== rpl1602 (Large ribosomal subunit protein uL13A) in Schizosaccharomyces pombe ==

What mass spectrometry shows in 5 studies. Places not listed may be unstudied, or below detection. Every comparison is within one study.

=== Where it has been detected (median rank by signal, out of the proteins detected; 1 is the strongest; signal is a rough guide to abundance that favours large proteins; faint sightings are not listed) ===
cultured cells [rank 110 of 2400 (3 studies, 92 to 130)]

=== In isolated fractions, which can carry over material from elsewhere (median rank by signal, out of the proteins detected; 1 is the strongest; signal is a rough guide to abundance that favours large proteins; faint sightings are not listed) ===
cultured cells, culture medium [rank 230 of 2800 (1 study)]

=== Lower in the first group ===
phosphate-free medium for 8 h vs before starvation [Schizosaccharomyces pombe whole-cell lysates]: 2.3×
phosphate-free medium for 12 h vs before starvation [Schizosaccharomyces pombe whole-cell lysates]: 3.1×
phosphate-free medium for 24 h vs before starvation [Schizosaccharomyces pombe whole-cell lysates]: 4.5×
phosphate starvation for 12 h vs phosphate-replete medium [culture medium of Schizosaccharomyces pombe cells grown in defined synthetic medium for 12 h]: 1.5× (n=3)